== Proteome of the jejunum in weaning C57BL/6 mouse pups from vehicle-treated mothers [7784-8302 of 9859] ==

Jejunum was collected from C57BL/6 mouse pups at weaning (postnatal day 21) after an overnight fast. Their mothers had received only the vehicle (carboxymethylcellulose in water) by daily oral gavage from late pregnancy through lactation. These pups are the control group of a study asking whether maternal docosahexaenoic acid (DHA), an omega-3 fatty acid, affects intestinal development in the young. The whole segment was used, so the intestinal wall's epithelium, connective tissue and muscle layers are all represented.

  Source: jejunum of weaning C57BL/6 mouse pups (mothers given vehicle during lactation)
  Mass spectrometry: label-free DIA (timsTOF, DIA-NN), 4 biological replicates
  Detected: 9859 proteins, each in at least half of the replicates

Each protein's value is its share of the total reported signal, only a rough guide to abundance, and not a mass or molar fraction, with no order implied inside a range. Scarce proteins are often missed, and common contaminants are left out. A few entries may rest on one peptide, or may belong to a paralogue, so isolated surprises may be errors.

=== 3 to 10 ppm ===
non-specific serine/threonine protein kinase (1810024B03Rik); Actin-binding LIM protein 2 (Ablim2); Arf-GAP with coiled-coil, ANK repeat and PH domain-containing protein (Acap3); Adrenocortical dysplasia protein (Acd); Acyl-coenzyme A synthetase ACSM3, mitochondrial (Acsm3); Alpha-actinin-2 (Actn2); Activin receptor type-1B (Acvr1b); Adhesion G-protein coupled receptor G6 (Adgrg6).
Adhesion G protein-coupled receptor L4 (Adgrl4); Actin filament-associated protein 1-like 2 (Afap1l2); Alpha-fetoprotein (Afp); Expressed sequence AI182371 (AI182371); Mitochondrial 10-formyltetrahydrofolate dehydrogenase (Aldh1l2); Dol-P-Glc:Glc(2)Man(9)GlcNAc(2)-PP-Dol alpha-1,2-glucosyltransferase (Alg10b); Alpha-ketoglutarate-dependent dioxygenase alkB homolog 7, mitochondrial (Alkbh7); ALS2 C-terminal-like protein (Als2cl).
Nuclear protein AMMECR1 (Ammecr1); Protein amnionless (Amn); Amphiphysin (Amph); Angiogenin (Ang); AP-4 complex subunit epsilon-1 (Ap4e1); AP-5 complex subunit zeta-1 (Ap5z1); Serum amyloid P-component (Apcs); C->U-editing enzyme APOBEC-1 (Apobec1).
C->U-editing enzyme APOBEC-2 (Apobec2); Apolipoprotein L 9b (Apol9b); Aquaporin-11 (Aqp11); Aquaporin-3 (Aqp3); Rho guanine nucleotide exchange factor 39 (Arhgef39); ADP-ribosylation factor-like protein 5A (Arl5a); ADP-ribosylation factor-like protein 6 (Arl6); Armadillo repeat-containing protein 5 (Armc5).
Armadillo repeat-containing X-linked protein 3 (Armcx3); All-trans retinoic acid-induced differentiation factor (Atraid); Beta-1,3-galactosyltransferase 6 (B3galt6); Beta-1,4-glucuronyltransferase 1 (B4gat1); BAG family molecular chaperone regulator 4 (Bag4); RNA 5'-monophosphate methyltransferase (Bcdin3d); Bcl-2-like protein 2 (Bcl2l2); B-cell lymphoma 3 protein homolog (Bcl3).
B-cell CLL/lymphoma 7 protein family member B (Bcl7b); BCL-6 corepressor (Bcor); BEN domain-containing protein 3 (Bend3); Bridge-like lipid transfer protein family member 1 (Bltp1); Bridge-like lipid transfer protein family member 3A (Bltp3a); Bone morphogenetic protein receptor type-1A (Bmpr1a); Bone morphogenetic protein receptor type-2 (Bmpr2); BLOC-1-related complex subunit 8 (Borcs8).
Breast cancer metastasis-suppressor 1-like protein (Brms1l); BTB/POZ domain-containing protein 1 (Btbd1); Butyrophilin, subfamily 3, member A3 (Btnl4); Complement C1q subcomponent subunit A (C1qa); Complement C1r-A subcomponent (C1ra); Calcium-dependent secretion activator 1 (Cadps); Calcium/calmodulin-dependent protein kinase kinase 1 (Camkk1); Caspase recruitment domain-containing protein 9 (Card9).
E3 ubiquitin-protein ligase CBL-B (Cblb); Coiled-coil domain-containing protein 137 (Ccdc137); Coiled-coil domain-containing protein 50 (Ccdc50); Coiled-coil domain-containing protein 68 (Ccdc68); Girdin (Ccdc88a); Coiled-coil domain-containing protein 88B (Ccdc88b); C-C chemokine receptor type 1 (Ccr1); Endosialin (Cd248).
CMRF35-like molecule 1 (Cd300lf); Cytidine and dCMP deaminase domain-containing protein 1 (Cdadc1); Codanin-1 (Cdan1); Cyclin-dependent kinase 12 (Cdk12); Cyclin-dependent kinase 17 (Cdk17); CDK5 regulatory subunit-associated protein 2 (Cdk5rap2); Cerebellar degeneration-related protein 2 (Cdr2); Cell cycle exit and neuronal differentiation protein 1 (Cend1).
Major centromere autoantigen B (Cenpb); Centrosomal protein of 135 kDa (Cep135); Centrosomal protein of 76 kDa (Cep76); Centrosomal protein of 85 kDa (Cep85); Liver carboxylesterase 1 (Ces1); Cell growth regulator with RING finger domain protein 1 (Cgrrf1); Serine/threonine-protein kinase Chk1 (Chek1); Beta-chimaerin (Chn2).
Inhibitor of nuclear factor kappa-B kinase subunit alpha (Chuk); CLK4-associating serine/arginine rich protein (Clasrp); H(+)/Cl(-) exchange transporter 4 (Clcn4); Clathrin heavy chain linker domain-containing protein 1 (Clhc1); Calmin (Clmn); CKLF-like MARVEL transmembrane domain-containing protein 4 (Cmtm4); CKLF-like MARVEL transmembrane domain-containing protein 7 (Cmtm7); Nuclear envelope phosphatase-regulatory subunit 1 (Cnep1r1).
Metal transporter CNNM2 (Cnnm2); Coenzyme Q-binding protein COQ10 homolog B, mitochondrial (Coq10b); Coronin-2B (Coro2b); Cytochrome c oxidase subunit 6A1, mitochondrial (Cox6a1); EF-hand calcium-binding domain-containing protein 4B (Cracr2a); Cysteine-rich PDZ-binding protein (Cript); Quinone oxidoreductase-like protein 2 (Cryzl2); L antigen family member 3 (Ctag2l1).
Catenin alpha-3 (Ctnna3); Cathepsin K (Ctsk); CUB and zona pellucida-like domain-containing protein 1 (Cuzd1); Cytochrome P450 2C55 (Cyp2c55); unspecific monooxygenase (Cyp2c66); D-2-hydroxyglutarate dehydrogenase, mitochondrial (D2hgdh); DDB1- and CUL4-associated factor 15 (Dcaf15); mRNA-decapping enzyme 1B (Dcp1b).
Discoidin domain-containing receptor 2 (Ddr2); RNA helicase (Ddx19b); CRS1C-3 (Defa39); DENN domain-containing protein 11 (Dennd11); DNA fragmentation factor subunit beta (Dffb); Probable ATP-dependent RNA helicase DHX34 (Dhx34); Disks large-associated protein 5 (Dlgap5); Dynein axonemal heavy chain 8 (Dnah8).
DnaJ homolog subfamily A member 4 (Dnaja4); DnaJ homolog subfamily B member 2 (Dnajb2); DnaJ homolog subfamily C member 4 (Dnajc4); Deoxyribonuclease-2-alpha (Dnase2); Docking protein 1 (Dok1); Docking protein 2 (Dok2); Protein DOP1A (Dop1a); tRNA-dihydrouridine(16/17) synthase [NAD(P)(+)]-like (Dus1l).
Dual specificity phosphatase 16 (Dusp16); Dual specificity phosphatase 28 (Dusp28); E3 ubiquitin-protein ligase DZIP3 (Dzip3); Riken cDNA E230025N22 gene (E230025N22Rik); Transcription factor E2F3 (E2f3); Enoyl-CoA delta isomerase 3, peroxisomal (Eci3); Protein EFR3 homolog B (Efr3b); Protein EOLA1 (Eola1).
Enhancer of polycomb homolog 1 (Epc1); Enhancer of polycomb homolog 2 (Epc2); DNA excision repair protein ERCC-1 (Ercc1); ETS domain-containing transcription factor ERF (Erf); Glutamate rich 1 (Erich1); Glutamate-rich protein 4 (Erich4); Exostosin-like 3 (Extl3); Coagulation factor XII (F12).
Coagulation factor V (F5); Serine protease FAM111A (Fam111a); Protein FAM117B (Fam117b); Fanconi anemia group A protein homolog (Fanca); Fanconi anemia group I protein homolog (Fanci); Prolyl endopeptidase FAP (Fap); F-box DNA helicase 1 (Fbh1); Fibrillin-2 (Fbn2).
F-box only protein 11 (Fbxo11); F-box/SPRY domain-containing protein 1 (Fbxo45); Peptidyl-prolyl cis-trans isomerase FKBP14 (Fkbp14); Protein FRA10AC1 homolog (Fra10ac1); Fibroblast growth factor receptor substrate 2 (Frs2); Frizzled-2 (Fzd2); GRB2-associated-binding protein 2 (Gab2); GA-binding protein subunit beta-2 (Gabpb2).
Granule associated Rac and RHOG effector 1 (Garre1); Beta-1,3-galactosyl-O-glycosyl-glycoprotein beta-1,6-N-acetylglucosaminyltransferase 4 (Gcnt4); Gem-associated protein 6 (Gemin6); Glucose-fructose oxidoreductase domain-containing protein 1 (Gfod1); ADP-ribosylation factor-binding protein GGA3 (Gga3); Glutathione hydrolase 6 (Ggt6); GH3 domain-containing protein (Ghdc); Glycerol kinase 5 (Gk5).
Predicted gene 10220 (Gm10220); Guanine nucleotide-binding protein subunit alpha-14 (Gna14); Vesicle transport protein GOT1A (Golt1a); Vesicle transport protein GOT1B (Golt1b); Neuronal membrane glycoprotein M6-b (Gpm6b); GPN-loop GTPase 1 (Gpn1); G-protein-signaling modulator 2 (Gpsm2); Delphilin (Grid2ip).
Genetic suppressor element 1 (Gse1); General transcription factor II-I repeat domain-containing protein 1 (Gtf2ird1); H-2 class I histocompatibility antigen, Q8 alpha chain (H2-Q8); Factor VII-activating protease (Habp2); E3 ubiquitin-protein ligase HACE1 (Hace1); Serine/threonine-protein kinase haspin (Haspin); HAUS augmin-like complex subunit 4 (Haus4); Histone deacetylase 4 (Hdac4).
Heme-binding protein 2 (Hebp2); Hemicentin-1 (Hmcn1); Non-histone chromosomal protein HMG-14 (Hmgn1); BLOC-3 complex member HPS1 (Hps1); 3 beta-hydroxysteroid dehydrogenase/Delta 5-->4-isomerase type 1 (Hsd3b1); Heat shock factor protein 1 (Hsf1); Serine protease HTRA1 (Htra1); Interferon-induced transmembrane protein 1 (Ifitm1).
DNA-binding protein SMUBP-2 (Ighmbp2); Immunoglobulin heavy variable 14-4 (Ighv14-4); Immunoglobulin heavy variable 8-8 (Ighv8-8); Immunoglobulin kappa variable 12-46 (Igkv12-46); Immunoglobulin kappa variable 3-2 (Igkv3-2); Immunoglobulin kappa chain variable 4-61 (Igkv4-61); Immunoglobulin kappa variable 4-63 (Igkv4-63); Immunoglobulin kappa variable 6-32 (Igkv6-32).
Inhibitor of growth protein 2 (Ing2); Inhibitor of growth protein 3 (Ing3); INO80 complex subunit B (Ino80b); Phosphatidylinositide phosphatase SAC2 (Inpp5f); Phosphatidylinositol 4,5-bisphosphate 5-phosphatase A (Inpp5j); Integrator complex subunit 15 (Ints15); Interferon regulatory factor 7 (Irf7); KAT8 regulatory NSL complex subunit 1 (Kansl1).
Histone acetyltransferase KAT6A (Kat6a); Kelch repeat and BTB domain-containing protein 8 (Kbtbd8); Potassium channel tetramerisation domain containing 14 (Kctd14); BTB/POZ domain-containing protein KCTD9 (Kctd9); Lysine-specific demethylase 5C (Kdm5c); Kinesin-like protein KIF14 (Kif14); Kinesin-like protein KIF18B (Kif18b); Kinesin-like protein (Kifc5b).
Mast/stem cell growth factor receptor Kit (Kit); Kelch domain-containing protein 3 (Klhdc3); Kelch-like protein 18 (Klhl18); Histone-lysine N-methyltransferase 2C (Kmt2c); HMW kininogen-II (Kng2); Krev interaction trapped protein 1 (Krit1); Purine nucleoside phosphorylase LACC1 (Lacc1); Laminin subunit alpha-3 (Lama3).
Ligand-dependent corepressor (Lcor); Ligand-dependent nuclear receptor corepressor-like protein (Lcorl); Low density lipoprotein receptor adapter protein 1 (Ldlrap1); LIM and calponin homology domains-containing protein 1 (Limch1); LIM domain-containing protein 2 (Limd2); Protein lin-37 homolog (Lin37); Lipase member H (Liph); Ligand of Numb protein X 2 (Lnx2).
Lysophosphatidic acid receptor 6 (Lpar6); Low-density lipoprotein receptor-related protein 4 (Lrp4); Leucine-rich repeat-containing protein 25 (Lrrc25); E3 ubiquitin-protein ligase LRSAM1 (Lrsam1); Latent-transforming growth factor beta-binding protein 2 (Ltbp2); Lactotransferrin (Ltf); Lymphocyte antigen 6D (Ly6d); Lymphocyte antigen 86 (Ly86).
LYR motif-containing protein 2 (Lyrm2); Leucine zipper putative tumor suppressor 2 (Lzts2); Mucosal addressin cell adhesion molecule 1 (Madcam1); Transcription factor Maf (Maf); MAM and LDL-receptor class A domain-containing protein 1 (Malrd1); Alpha-mannosidase 2x (Man2a2); Protein MANBAL (Manbal); Glycoprotein endo-alpha-1,2-mannosidase-like protein (Maneal).
Mitogen-activated protein kinase kinase kinase 21 (Map3k21); N6-Methyl-AMP deaminase (Mapda); C-Jun-amino-terminal kinase-interacting protein 3 (Mapk8ip3); Membrane-bound transcription factor site-2 protease (Mbtps2); Mutated in colorectal cancers (Mcc); Mast cell protease 2 (Mcpt2); Mast cell protease 4 (Mcpt4); Microspherule protein 1 (Mcrs1).
Midkine (Mdk); NADP-dependent malic enzyme, mitochondrial (Me3); Mediator of RNA polymerase II transcription subunit 9 (Med9); Microfibril-associated glycoprotein 3 (Mfap3); Lysosomal dipeptide transporter MFSD1 (Mfsd1); Major facilitator superfamily domain-containing protein 6 (Mfsd6); MAX gene-associated protein (Mga); Alpha-1,3-mannosyl-glycoprotein 4-beta-N-acetylglucosaminyltransferase C (Mgat4c).
E3 ubiquitin-protein ligase MIB2 (Mib2); [F-actin]-monooxygenase MICAL3 (Mical3); Melanophilin (Mlph); Matrix metalloproteinase-25 (Mmp25); MOB kinase activator 3A (Mob3a); Vacuolar fusion protein MON1 homolog B (Mon1b); Myelin protein zero-like protein 1 (Mpzl1); Methionine-R-sulfoxide reductase B2, mitochondrial (Msrb2).
Mitochondrial amidoxime-reducing component 1 (Mtarc1); Transcription termination factor 2, mitochondrial (Mterf2); Transcription termination factor 3, mitochondrial (Mterf3); Metal-response element-binding transcription factor 2 (Mtf2); Methionyl-tRNA formyltransferase, mitochondrial (Mtfmt); Methenyltetrahydrofolate synthase domain-containing protein (Mthfsd); NGFI-A-binding protein 1 (Nab1); Nucleus accumbens-associated protein 2 (Nacc2).
Neurobeachin like 1 (Nbeal1); Neuronal calcium sensor 1 (Ncs1); Kinetochore protein NDC80 homolog (Ndc80); Nuclear distribution protein nudE homolog 1 (Nde1); Protein NEDD1 (Nedd1); Enhancer of filamentation 1 (Nedd9); Neurofilament medium polypeptide (Nefm); Neogenin (Neo1).
Merlin (Nf2); Neurofascin (Nfasc); Nuclear factor of activated T-cells, cytoplasmic 3 (Nfatc3); NHS-like protein 2 (Nhsl2); Nitric oxide synthase, inducible (Nos2); Neurogenic locus notch homolog protein 2 (Notch2); RNA-binding protein Nova-2 (Nova2); NADPH oxidase activator 1 (Noxa1).
Oxysterols receptor LXR-beta (Nr1h2); Bile acid receptor (Nr1h4); Death domain-containing membrane protein NRADD (Nradd); Nuclear receptor-interacting protein 1 (Nrip1); Nuclear receptor-interacting protein 2 (Nrip2); Histone-lysine N-methyltransferase, H3 lysine-36 specific (Nsd1); NAD(P)H pyrophosphatase NUDT13, mitochondrial (Nudt13); Obscurin-like protein 1 (Obsl1).
Centriole and centriolar satellite protein OFD1 (Ofd1); Oocyte-secreted protein 2 (Oosp2); Origin recognition complex subunit 4 (Orc4); Oncostatin-M-specific receptor subunit beta (Osmr); Osteopetrosis-associated transmembrane protein 1 (Ostm1); Ig kappa chain V-VI region NQ2-6.1 (P04945); Ig heavy chain V region 6.96 (P18528); ATPase PAAT (Paat).
Proton-activated chloride channel (Pacc1); Palmdelphin (Palmd); Pantothenate kinase 2, mitochondrial (Pank2); Poly(rC)-binding protein 3 (Pcbp3); Protein-L-isoaspartate O-methyltransferase domain-containing protein 1 (Pcmtd1); Pecanex-like protein 3 (Pcnx3); Proprotein convertase subtilisin/kexin type 6 (Pcsk6); Programmed cell death protein 7 (Pdcd7).
Peroxisome assembly protein 12 (Pex12); Phosphatase and actin regulator (Phactr2); Phosphorylase b kinase regulatory subunit beta (Phkb); E3 SUMO-protein ligase PIAS2 (Pias2); Phosphatidylinositol N-acetylglucosaminyltransferase subunit Q (Pigq); Glucosaminyl-phosphatidylinositol-acyltransferase PIGW (Pigw); Phosphatidylinositol-4-phosphate 3-kinase catalytic subunit type 2 beta (Pik3c2b); Phosphatidylinositol 4,5-bisphosphate 3-kinase catalytic subunit delta isoform (Pik3cd).
Phosphatidylinositol 3-kinase regulatory subunit beta (Pik3r2); E3 ubiquitin-protein ligase Praja-1 (Pja1); Membrane-associated tyrosine- and threonine-specific cdc2-inhibitory kinase (Pkmyt1); Group 10 secretory phospholipase A2 (Pla2g10); Secretory phospholipase A2 receptor (Pla2r1); Pleckstrin (Plek); Pleckstrin homology domain-containing family M member 1 (Plekhm1); Phospholipid scramblase 4 (Plscr4).
Plexin domain-containing protein 2 (Plxdc2); DNA polymerase delta subunit 4 (Pold4); DNA polymerase subunit gamma-1 (Polg); Popeye domain-containing protein 2 (Popdc2); Protein phosphatase 1L (Ppm1l); Serine/threonine-protein phosphatase 4 regulatory subunit 3B (Ppp4r3b); Protein kinase C zeta type (Prkcz); Protein arginine N-methyltransferase 6 (Prmt6).
Protein arginine N-methyltransferase 9 (Prmt9); Prominin-1 (Prom1); Mitochondrial ribonuclease P catalytic subunit (Prorp); Proline and serine-rich protein 1 (Proser1); Serine protease 30 (Prss30); Protein prune homolog 2 (Prune2); PWWP domain-containing DNA repair factor 3A (Pwwp3a); Pygopus 2 (Pygo2).
Pyridine nucleotide-disulfide oxidoreductase domain-containing protein 2 (Pyroxd2); UPF0711 protein C18orf21 homolog (Q5XFZ0); UPF0461 protein C5orf24 homolog (Q80X32); Ashwin (Q922M7); UPF0547 protein C16orf87 homolog (Q9CR55); Coiled-coil domain-containing protein R3HCC1L (R3hcc1l); R3H domain containing 1 (R3hdm1); DNA repair protein RAD51 homolog 1 (Rad51).
Helicase ARIP4 (Rad54l2); Ran-binding protein 6 (Ranbp6); Rap guanine nucleotide exchange factor (GEF) 6 (Rapgef6); Retinoic acid receptor responder protein 2 (Rarres2); RAS protein activator like 2 (Rasal2); Ras association domain-containing protein 4 (Rassf4); RNA-binding protein 43 (Rbm43); RNA-binding motif, single-stranded-interacting protein 3 (Rbms3).
RNA-binding motif protein, X-linked 2 (Rbmx2); Roquin-1 (Rc3h1); ATP-dependent DNA helicase Q5 (Recql5); Transcription factor RelB (Relb); Rab15 effector protein (Rep15); RNA exonuclease 1 homolog (Rexo1); E3 ubiquitin-protein ligase rififylin (Rffl); Regulatory factor X-associated protein (Rfxap).
Regulator of G-protein signaling 14 (Rgs14); Rhomboid-related protein 4 (Rhbdd1); Inactive rhomboid protein 2 (Rhbdf2); Serine/threonine-protein kinase RIO2 (Riok2); Receptor-interacting serine/threonine-protein kinase 2 (Ripk2); Receptor-interacting serine/threonine-protein kinase 4 (Ripk4); E3 ubiquitin-protein ligase RLIM (Rlim); Required for meiotic nuclear division protein 1 homolog (Rmnd1).
E3 ubiquitin-protein ligase RNF135 (Rnf135); E3 ubiquitin-protein ligase RNF34 (Rnf34); E3 ubiquitin-protein ligase RNF6 (Rnf6); Retinitis pigmentosa 9 protein homolog (rp9); Regulatory solute carrier protein family 1 member 1 (Rsc1a1); RING finger and SPRY domain-containing protein 1 (Rspry1); Serine/Arginine-related protein 53 (Rsrc1); Reticulon-1 (Rtn1).
Reticulon-2 (Rtn2); Sterile alpha motif domain-containing protein 15 (Samd15); Sterol regulatory element-binding protein cleavage-activating protein (Scap); Scavenger receptor class F member 2 (Scarf2); Scm polycomb group protein like 2 (Scml2); Short coiled-coil protein (Scoc); Secernin-3 (Scrn3); Succinate dehydrogenase assembly factor 1, mitochondrial (Sdhaf1).
Succinate dehydrogenase assembly factor 3, mitochondrial (Sdhaf3); Semaphorin-4A (Sema4a); Semaphorin-4C (Sema4c); Serine protease inhibitor A3F (Serpina3f); Plasminogen activator inhibitor 2, macrophage (Serpinb2); Serpin B8 (Serpinb8); Sestrin-1 (Sesn1); Vesicle transport protein SFT2C (Sft2d3).
Small G protein signaling modulator 3 (Sgsm3); E3 ubiquitin-protein ligase SH3RF1 (Sh3rf1); E3 ubiquitin-protein ligase SHPRH (Shprh); E3 ubiquitin-protein ligase SIAH1B (Siah1b); NAD-dependent protein deacetylase sirtuin-3 (Sirt3); NAD-dependent protein lipoamidase sirtuin-4, mitochondrial (Sirt4); SLAIN motif-containing protein 1 (Slain1); Solute carrier family 12 member 8 (Slc12a8).
Mitochondrial thiamine pyrophosphate carrier (Slc25a19); Mitochondrial coenzyme A transporter SLC25A42 (Slc25a42); Long-chain fatty acid transport protein 5 (Slc27a5); Proton myo-inositol cotransporter (Slc2a13); Solute carrier family 2, facilitated glucose transporter member 5 (Slc2a5); Calcium/manganese antiporter SLC30A10 (Slc30a10); Sodium-dependent phosphate transport protein 2B (Slc34a2); Zinc transporter ZIP4 (Slc39a4).
Proton-coupled folate transporter (Slc46a1); Sodium/myo-inositol cotransporter (Slc5a3); Sodium-dependent serotonin transporter (Slc6a4); Sodium/calcium exchanger 2 (Slc8a2); Sodium/hydrogen exchanger 2 (Slc9a2); Solute carrier organic anion transporter family member 3A1 (Slco3a1); SWI/SNF-related matrix-associated actin-dependent regulator of chromatin subfamily D member 3 (Smarcd3); Guanine nucleotide exchange protein SMCR8 (Smcr8).
Alpha-synuclein (Snca); SNF-related serine/threonine-protein kinase (Snrk); Snurportin-1 (Snupn); Sorting nexin-13 (Snx13); Ankyrin repeat domain-containing protein SOWAHA (Sowaha); Sp140 nuclear body protein (Sp140); Spermatogenesis-associated protein 31G1 (Spata31g1); Transcription factor PU.1 (Spi1).
Spondin-2 (Spon2); Serine racemase (Srr); Suppressor of tumorigenicity 7 protein (St7); AMSH-like protease (Stambpl1); StAR-related lipid transfer protein 3 (Stard3); Double-stranded RNA-binding protein Staufen homolog 2 (Stau2); STAGA complex 65 subunit gamma (Supt7l); Synaptotagmin-2 (Syt2).
Synaptotagmin-7 (Syt7); Synaptotagmin-like protein 2 (Sytl2); E3 ubiquitin-protein ligase synoviolin (Syvn1); Transcription initiation factor TFIID subunit 2 (Taf2); Transgelin-3 (Tagln3); TBC1 domain family member 2A (Tbc1d2); TBC1 domain family member 8 (Tbc1d8); Transcription factor 20 (Tcf20).
Transcription factor 7-like 2 (Tcf7l2); Tectonin beta-propeller repeat containing 2 (Tecpr2); Methylcytosine dioxygenase TET3 (Tet3); Alpha-globin transcription factor CP2 (Tfcp2); Trefoil factor 2 (Tff2); TCF3 fusion partner homolog (Tfpt); Transforming growth factor-beta receptor-associated protein 1 (Tgfbrap1); Trimethylguanosine synthase (Tgs1).
Threonine synthase-like 1 (Thnsl1); TIR domain-containing adapter molecule 1 (Ticam1); TERF1-interacting nuclear factor 2 (Tinf2); Thymidine kinase 2, mitochondrial (Tk2); Talin rod domain-containing protein 1 (Tlnrd1); Transmembrane 6 superfamily member 1 (Tm6sf1); E3 ubiquitin-protein ligase TM129 (Tmem129); Transmembrane protein 132E (Tmem132e).
Transmembrane protein 143 (Tmem143); Transmembrane protein 181A (Tmem181a); Transmembrane protein 192 (Tmem192); Transmembrane protein 94 (Tmem94); Protein O-mannosyl-transferase TMTC4 (Tmtc4); Tumor necrosis factor alpha-induced protein 3 (Tnfaip3); Tumor necrosis factor ligand superfamily member 10 (Tnfsf10); Activated CDC42 kinase 1 (Tnk2).
Poly [ADP-ribose] polymerase tankyrase-1 (Tnks); Trinucleotide repeat-containing gene 6B protein (Tnrc6b); Mitochondrial import receptor subunit TOM40B (Tomm40l); EKC/KEOPS complex subunit Tp53rkb (Tp53rkb); Trophoblast glycoprotein (Tpbg); Trafficking kinesin-binding protein 1 (Trak1); Triple functional domain protein (Trio); tRNA selenocysteine 1-associated protein 1 (Trnau1ap).
Transient receptor potential cation channel subfamily V member 2 (Trpv2); TSC22 domain family protein 2 (Tsc22d2); Tetraspanin-18 (Tspan18); Translocator protein (Tspo); Tumor suppressor candidate 2 (Tusc2); Golgi apparatus membrane protein TVP23 homolog B (Tvp23b); Twisted gastrulation protein homolog 1 (Twsg1); Ubiquitin-conjugating enzyme E2 Q2 (Ube2q2).
Ubiquitin-conjugating enzyme E2 T (Ube2t); Ubiquitin domain-containing protein 2 (Ubtd2); Ceramide glucosyltransferase (Ugcg); Serine/threonine-protein kinase ULK3 (Ulk3); Protein unc-13 homolog D (Unc13d); Ubiquitin carboxyl-terminal hydrolase 30 (Usp30); Ubiquitin carboxyl-terminal hydrolase 32 (Usp32); USP6 N-terminal-like protein (Usp6nl).
Vesicle-associated membrane protein 1 (Vamp1); Transcription cofactor vestigial-like protein 4 (Vgll4); WASH complex subunit 2 (Washc2); WD repeat-containing protein 89 (Wdr89); Wee1-like protein kinase (Wee1); Protein KIBRA (Wwc1); NEDD4-like E3 ubiquitin-protein ligase WWP1 (Wwp1); YEATS domain-containing protein 2 (Yeats2).
Zinc finger BED domain-containing protein 6 (Zbed6); Protein zer-1 homolog (Zer1); Zfp617 protein (Zfp617); Zinc finger protein 644 (Zfp644); Zinc finger protein 729a (Zfp729a); Zinc finger MYM-type protein 3 (Zmym3); Zinc finger MYM-type protein 4 (Zmym4); Zinc finger protein 280C (Znf280c).
Zinc finger protein 346 (Znf346); Zinc finger protein 428 (Znf428); Zinc finger protein 524 (Znf524); Zinc finger protein 609 (Znf609); Zinc finger protein 655 (Znf655); Zinc finger protein 740 (Znf740); Zinc finger protein 771 (Znf771).